## Transmembrane protein 214 (I79_002561) in Cricetulus griseus

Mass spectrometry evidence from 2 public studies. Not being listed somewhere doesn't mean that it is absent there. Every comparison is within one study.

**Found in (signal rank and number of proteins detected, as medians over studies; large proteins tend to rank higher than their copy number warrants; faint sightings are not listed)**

V79 cells [rank 870 of 2200 (1 study)]
CHO-K1GS cells [rank 1900 of 4700 (1 study)]
CHO-K1 cells [rank 2700 of 4400 (1 study)]